== Sec1 family domain containing 1 (SCFD1), Bos taurus ==

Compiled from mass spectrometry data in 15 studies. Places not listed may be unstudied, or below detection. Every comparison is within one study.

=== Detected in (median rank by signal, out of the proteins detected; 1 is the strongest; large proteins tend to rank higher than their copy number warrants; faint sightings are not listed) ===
- embryo  rank 310 of 1700 (1 study)
- anterior pituitary  rank 490 of 3800 (1 study)
- submandibular gland  rank 450 of 3100 (1 study)
- 8-12 cell embryo  rank 350 of 1600 (1 study)
- granulosa cells  rank 600 of 4100 (1 study)
- 4-6 cell embryo  rank 410 of 1600 (1 study)
- oocytes  rank 310 of 840 (1 study)
- arcuate nucleus  rank 770 of 4300 (1 study)
- myoblasts  rank 1000 of 4800 (1 study)
- kidney  rank 1100 of 5200 (1 study)
- endometrial epithelial cells  rank 680 of 1700 (1 study)
- testis  rank 1200 of 4400 (1 study)
- rumen epithelium  rank 1100 of 3000 (1 study)
- blastocyst  rank 1100 of 2200 (2 studies, 670 to 1600)
- cumulus cells  rank 1200 of 2100 (1 study)
- sperm  rank 1500 of 2500 (1 study)